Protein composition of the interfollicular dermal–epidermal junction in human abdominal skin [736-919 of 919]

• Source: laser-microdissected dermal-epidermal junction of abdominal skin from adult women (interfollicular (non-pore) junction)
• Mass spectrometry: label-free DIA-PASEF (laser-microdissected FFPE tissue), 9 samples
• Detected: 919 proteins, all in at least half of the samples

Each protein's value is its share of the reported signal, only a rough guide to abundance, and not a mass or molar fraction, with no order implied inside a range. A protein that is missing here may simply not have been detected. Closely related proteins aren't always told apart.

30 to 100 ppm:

| symbol | accession | name |
| --- | --- | --- |
| ACLY | P53396 | ATP-citrate synthase |
| ACO2 | Q99798 | Aconitate hydratase, mitochondrial |
| ACTR3 | P61158 | Actin-related protein 3 |
| AHSA1 | O95433 | Activator of 90 kDa heat shock protein ATPase homolog 1 |
| AKR1B1 | P15121 | Aldo-keto reductase family 1 member B1 |
| ALOX15 | P16050 | Polyunsaturated fatty acid lipoxygenase ALOX15 |
| ALOXE3 | Q9BYJ1 | Hydroperoxide isomerase ALOXE3 |
| APOA1 | P02647 | Apolipoprotein A-I |
| APOE | P02649 | Apolipoprotein E |
| ARPC2 | O15144 | Actin-related protein 2/3 complex subunit 2 |
| ARPC5L | Q9BPX5 | Actin-related protein 2/3 complex subunit 5-like protein |
| ASPRV1 | Q53RT3 | Retroviral-like aspartic protease 1 |
| ATAD3A | Q9NVI7 | ATPase family AAA domain-containing protein 3A |
| ATP5F1C | P36542 | ATP synthase F(1) complex subunit gamma, mitochondrial |
| BZW1 | Q7L1Q6 | eIF5-mimic protein 2 |
| C1QBP | Q07021 | Complement component 1 Q subcomponent-binding protein, mitochondrial |
| CAPZA1 | P52907 | F-actin-capping protein subunit alpha-1 |
| CCAR2 | Q8N163 | Cell cycle and apoptosis regulator protein 2 |
| CCT2 | P78371 | T-complex protein 1 subunit beta |
| CCT4 | P50991 | T-complex protein 1 subunit delta |
| CD109 | Q6YHK3 | CD109 antigen |
| CDK5RAP3 | Q96JB5 | CDK5 regulatory subunit-associated protein 3 |
| CELSR1 | Q9NYQ6 | Cadherin EGF LAG seven-pass G-type receptor 1 |
| CLIP1 | P30622 | CAP-Gly domain-containing linker protein 1 |
| CNDP2 | Q96KP4 | Cytosolic non-specific dipeptidase |
| CNOT1 | A5YKK6 | CCR4-NOT transcription complex subunit 1 |
| COPA | P53621 | Coatomer subunit alpha |
| CSPG4 | Q6UVK1 | Chondroitin sulfate proteoglycan 4 |
| CTBP1 | Q13363 | C-terminal-binding protein 1 |
| CTNNA1/CTNNA2 | P35221 | Catenin alpha-1 |
| CTSA | P10619 | Lysosomal protective protein |
| CTTN | Q14247 | Src substrate cortactin |
| CYB5R2 | Q6BCY4 | NADH-cytochrome b5 reductase 2 |
| CYB5R3 | P00387 | NADH-cytochrome b5 reductase 3 |
| CYP2S1 | Q96SQ9 | Cytochrome P450 2S1 |
| DAD1 | P61803 | Dolichyl-diphosphooligosaccharide--protein glycosyltransferase subunit DAD1 |
| DCTN1 | Q14203 | Dynactin subunit 1 |
| DCTN2 | Q13561 | Dynactin subunit 2 |
| DDAH2 | O95865 | Putative hydrolase DDAH2 |
| DDX1 | Q92499 | ATP-dependent RNA helicase DDX1 |
| DDX21 | Q9NR30 | Nucleolar RNA helicase 2 |
| DECR1 | Q16698 | 2,4-dienoyl-CoA reductase [(3E)-enoyl-CoA-producing], mitochondrial |
| DHX15 | O43143 | ATP-dependent RNA helicase DHX15 |
| DPP3 | Q9NY33 | Dipeptidyl peptidase 3 |
| DPP7 | Q9UHL4 | Dipeptidyl peptidase 2 |
| DRG1 | Q9Y295 | Developmentally-regulated GTP-binding protein 1 |
| EHD4 | Q9H223 | EH domain-containing protein 4 |
| EIF2B4 | Q9UI10 | Translation initiation factor eIF2B subunit delta |
| EIF2S3/EIF2S3B | P41091 | Eukaryotic translation initiation factor 2 subunit 3 |
| EIF4G1 | Q04637 | Eukaryotic translation initiation factor 4 gamma 1 |
| EMILIN3 | Q9NT22 | EMILIN-3 |
| EML2 | O95834 | Echinoderm microtubule-associated protein-like 2 |
| ENDOD1 | O94919 | Endonuclease domain-containing 1 protein |
| ERP44 | Q9BS26 | Endoplasmic reticulum resident protein 44 |
| ESYT1 | Q9BSJ8 | Extended synaptotagmin-1 |
| FAM120A | Q9NZB2 | Constitutive coactivator of PPAR-gamma-like protein 1 |
| FAM83G | A6ND36 | Protein FAM83G |
| FDXR | P22570 | NADPH:adrenodoxin oxidoreductase, mitochondrial |
| FKBP3 | Q00688 | Peptidyl-prolyl cis-trans isomerase FKBP3 |
| FKBP9 | O95302 | Peptidyl-prolyl cis-trans isomerase FKBP9 |
| G3BP1 | Q13283 | Ras GTPase-activating protein-binding protein 1 |
| GART | P22102 | Trifunctional purine biosynthetic protein adenosine-3 |
| GBA1 | P04062 | Lysosomal acid glucosylceramidase |
| GNAS | P63092 | Guanine nucleotide-binding protein G(s) subunit alpha isoforms short |
| GOLGA2 | Q08379 | Golgin subfamily A member 2 |
| GRHPR | Q9UBQ7 | Glyoxylate reductase/hydroxypyruvate reductase |
| HEXB | P07686 | Beta-hexosaminidase subunit beta |
| HIP1R | O75146 | Huntingtin-interacting protein 1-related protein |
| HMCN1 | Q96RW7 | Hemicentin-1 |
| HNRNPUL1 | Q9BUJ2 | Heterogeneous nuclear ribonucleoprotein U-like protein 1 |
| HNRNPUL2 | Q1KMD3 | Heterogeneous nuclear ribonucleoprotein U-like protein 2 |
| HPRT1 | P00492 | Hypoxanthine-guanine phosphoribosyltransferase |
| HSD17B12 | Q53GQ0 | Very-long-chain 3-oxoacyl-CoA reductase |
| HSD17B4 | P51659 | Peroxisomal multifunctional enzyme type 2 |
| HSD17B8 | Q92506 | (3R)-3-hydroxyacyl-CoA dehydrogenase |
| IDH3A | P50213 | Isocitrate dehydrogenase [NAD] subunit alpha, mitochondrial |
| IL36G | Q9NZH8 | Interleukin-36 gamma |
| IMPDH2 | P12268 | Inosine-5'-monophosphate dehydrogenase 2 |
| INF2 | Q27J81 | Inverted formin-2 |
| IPO9 | Q96P70 | Importin-9 |
| IRGQ | Q8WZA9 | Immunity-related GTPase family Q protein |
| ITGA5 | P08648 | Integrin alpha-5 |
| KHSRP | Q92945 | Far upstream element-binding protein 2 |
| KLC3 | Q6P597 | Kinesin light chain 3 |
| KRT8 | P05787 | Keratin, type II cytoskeletal 8 |
| KTN1 | Q86UP2 | Kinectin |
| LAMB4 | A4D0S4 | Laminin subunit beta-4 |
| LAP3 | P28838 | Cytosol aminopeptidase |
| LCP1 | P13796 | Plastin-2 |
| LRRC59 | Q96AG4 | Leucine-rich repeat-containing protein 59 |
| LYPLA1 | O75608 | Acyl-protein thioesterase 1 |
| MACROH2A1 | O75367 | Core histone macro-H2A.1 |
| METAP2 | P50579 | Methionine aminopeptidase 2 |
| MYH14 | Q7Z406 | Myosin-14 |
| NADK2 | Q4G0N4 | NAD kinase 2, mitochondrial |
| NADSYN1 | Q6IA69 | Glutamine-dependent NAD(+) synthetase |
| NARS1 | O43776 | Asparagine--tRNA ligase, cytoplasmic |
| NCSTN | Q92542 | Nicastrin |
| NDUFS2 | O75306 | NADH dehydrogenase [ubiquinone] iron-sulfur protein 2, mitochondrial |
| NDUFS3 | O75489 | NADH dehydrogenase [ubiquinone] iron-sulfur protein 3, mitochondrial |
| NEU2 | Q9Y3R4 | Sialidase-2 |
| NFKB2 | Q00653 | Nuclear factor NF-kappa-B p100 subunit |
| NOMO2/NOMO3/NOMO1 | Q5JPE7 | BOS complex subunit NOMO2 |
| NSUN2 | Q08J23 | RNA cytosine C(5)-methyltransferase NSUN2 |
| NUP93 | Q8N1F7 | Nuclear pore complex protein Nup93 |
| NUP98 | P52948 | Nuclear pore complex protein Nup98-Nup96 |
| NUTF2 | P61970 | Nuclear transport factor 2 |
| OPLAH | O14841 | 5-oxoprolinase |
| OTUB1 | Q96FW1 | Ubiquitin thioesterase OTUB1 |
| PABPC1 | P11940 | Polyadenylate-binding protein 1 |
| PACSIN2 | Q9UNF0 | Protein kinase C and casein kinase substrate in neurons protein 2 |
| PAFAH1B3 | Q15102 | Platelet-activating factor acetylhydrolase IB subunit alpha1 |
| PCYOX1 | Q9UHG3 | Prenylcysteine oxidase 1 |
| PFAS | O15067 | Phosphoribosylformylglycinamidine synthase |
| PFKL | P17858 | ATP-dependent 6-phosphofructokinase, liver type |
| PGD | P52209 | 6-phosphogluconate dehydrogenase, decarboxylating |
| PODN | Q7Z5L7 | Podocan |
| POLR2E | P19388 | DNA-directed RNA polymerases I, II, and III subunit RPABC1 |
| PPCS | Q9HAB8 | Phosphopantothenate--cysteine ligase |
| PPP1R7 | Q15435 | Protein phosphatase 1 regulatory subunit 7 |
| PRMT5 | O14744 | Protein arginine N-methyltransferase 5 |
| PROM2 | Q8N271 | Prominin-2 |
| PSMA2 | P25787 | Proteasome subunit alpha type-2 |
| PSMB3 | P49720 | Proteasome subunit beta type-3 |
| PSMD11 | O00231 | 26S proteasome non-ATPase regulatory subunit 11 |
| PSMD8 | P48556 | 26S proteasome non-ATPase regulatory subunit 8 |
| PTPA | Q15257 | Serine/threonine-protein phosphatase 2A activator |
| PTPRF | P10586 | Receptor-type tyrosine-protein phosphatase F |
| RAD23A | P54725 | UV excision repair protein RAD23 homolog A |
| RALY | Q9UKM9 | RNA-binding protein Raly |
| RBM39 | Q14498 | RNA-binding protein 39 |
| RIN1 | Q13671 | Ras and Rab interactor 1 |
| RO60 | P10155 | RNA-binding protein RO60 |
| ROCK2 | O75116 | Rho-associated protein kinase 2 |
| RSL1D1 | O76021 | Ribosomal L1 domain-containing protein 1 |
| SARNP | P82979 | SAP domain-containing ribonucleoprotein |
| SDR9C7 | Q8NEX9 | Short-chain dehydrogenase/reductase family 9C member 7 |
| SEC11A | P67812 | Signal peptidase complex catalytic subunit SEC11A |
| SEC24B | O95487 | Protein transport protein Sec24B |
| SEC24C | P53992 | Protein transport protein Sec24C |
| SEMA3F | Q13275 | Semaphorin-3F |
| SEPTIN9 | Q9UHD8 | Septin-9 |
| SERPINA12 | Q8IW75 | Serpin A12 |
| SERPINB7 | O75635 | Serpin B7 |
| SERPINB8 | P50452 | Serpin B8 |
| SERPINH1 | P50454 | Serpin H1 |
| SH3GLB2 | Q9NR46 | Endophilin-B2 |
| SMARCC1/SMARCC2 | Q92922 | SWI/SNF complex subunit SMARCC1 |
| SORD | Q00796 | Sorbitol dehydrogenase |
| SRP72 | O76094 | Signal recognition particle subunit SRP72 |
| SSB | P05455 | Lupus La protein |
| SYNCRIP | O60506 | Heterogeneous nuclear ribonucleoprotein Q |
| TACSTD2 | P09758 | Tumor-associated calcium signal transducer 2 |
| TMEM33 | P57088 | Transmembrane protein 33 |
| TMPO | P42166 | Lamina-associated polypeptide 2, isoform alpha |
| TPP2 | P29144 | Tripeptidyl-peptidase 2 |
| TRIM28 | Q13263 | Transcription intermediary factor 1-beta |
| TSPEAR | Q8WU66 | Thrombospondin-type laminin G domain and EAR repeat-containing protein |
| UGP2 | Q16851 | UTP--glucose-1-phosphate uridylyltransferase |
| UPF1 | Q92900 | Regulator of nonsense transcripts 1 |
| USP24 | Q9UPU5 | Ubiquitin carboxyl-terminal hydrolase 24 |
| USP9X | Q93008 | Ubiquitin carboxyl-terminal hydrolase 9X |
| VWA5A | O00534 | von Willebrand factor A domain-containing protein 5A |
| WDR1 | O75083 | WD repeat-containing protein 1 |
| XPO7 | Q9UIA9 | Exportin-7 |
| ZNF185 | O15231 | Zinc finger protein 185 |

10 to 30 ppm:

| gene name | protein id | protein |
| --- | --- | --- |
| ACO1 | P21399 | Cytoplasmic aconitate hydratase |
| ACOT2/ACOT1 | P49753 | Acyl-coenzyme A thioesterase 2, mitochondrial |
| ARF6 | P62330 | ADP-ribosylation factor 6 |
| CAPZA2 | P47755 | F-actin-capping protein subunit alpha-2 |
| DDX18 | Q9NVP1 | ATP-dependent RNA helicase DDX18 |
| DDX6 | P26196 | Probable ATP-dependent RNA helicase DDX6 |
| ETFA | P13804 | Electron transfer flavoprotein subunit alpha, mitochondrial |
| GET3 | O43681 | ATPase GET3 |
| MOV10 | Q9HCE1 | Helicase MOV-10 |
| MTAP | Q13126 | S-methyl-5'-thioadenosine phosphorylase |
| MYO1B | O43795 | Unconventional myosin-Ib |
| PI4K2A | Q9BTU6 | Phosphatidylinositol 4-kinase type 2-alpha |
| PSMC3 | P17980 | 26S proteasome regulatory subunit 6A |
| PSMD1 | Q99460 | 26S proteasome non-ATPase regulatory subunit 1 |
| PTX3 | P26022 | Pentraxin-related protein PTX3 |
| SEPTIN10 | Q9P0V9 | Septin-10 |
| ZG16B | Q96DA0 | Pancreatic adenocarcinoma up-regulated factor |

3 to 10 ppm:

| symbol | protein id | protein name |
| --- | --- | --- |
| XPNPEP1 | Q9NQW7 | Xaa-Pro aminopeptidase 1 |